# Drosophila melanogaster Peptidase S1 domain-containing protein (CG5240)

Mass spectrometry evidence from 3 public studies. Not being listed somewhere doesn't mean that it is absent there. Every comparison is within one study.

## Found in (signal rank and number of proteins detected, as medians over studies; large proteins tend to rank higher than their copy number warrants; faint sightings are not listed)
- larva  no. 2500 of 5100 (2 studies, 1800 to 3300)
- prepupa  no. 3300 of 6900 (1 study)

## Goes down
- P. entomophila infection (6 h) vs uninfected [dissected guts of adult male Drosophila melanogaster]: 2.8x (n=5)
- P. entomophila infection (16 h) vs uninfected [dissected guts of adult male Drosophila melanogaster]: 3.3x (n=5)
- P. entomophila infection (16 h) vs uninfected [dissected guts of adult female Drosophila melanogaster]: 3.8x (n=5)